== TG 59:1 ==

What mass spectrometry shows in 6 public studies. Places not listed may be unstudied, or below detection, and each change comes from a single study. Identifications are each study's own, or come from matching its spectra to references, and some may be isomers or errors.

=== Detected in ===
- liver (Mus musculus) — 2 studies
- blood plasma (Homo sapiens) — 1 study
- 22Rv1 cells (Homo sapiens) — 1 study
- HCT116 cells (Homo sapiens) — 1 study
- inguinal adipose tissue (Mus musculus) — 1 study
- perigonadal adipose tissue (Mus musculus) — 1 study
- blood plasma (Rattus norvegicus) — 1 study

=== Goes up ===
- human HCT 116 colon carcinoma cells | outer layer of 3D spheroid vs 2D monolayer | 3.3-fold (n=4)